## Mus musculus P01729 Ig lambda-2 chain V region MOPC 315

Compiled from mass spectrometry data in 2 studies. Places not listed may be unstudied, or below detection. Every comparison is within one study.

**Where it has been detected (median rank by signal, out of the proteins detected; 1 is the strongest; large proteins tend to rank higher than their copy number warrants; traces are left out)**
- urine | rank 1300 of 2000 (1 study)

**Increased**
- 24 h urine collections from adult LRP2(fl/fl);apoE-Cre mice | proximal tubule megalin deletion vs Cre-negative control, before cardiac arrest and CPR | 2.5x (n=2)

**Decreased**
- subcutaneous white adipose tissue of male C57BL/6J mice | cold (5 °C) vs thermoneutral (30 °C), 3 weeks | 1.8x (n=5)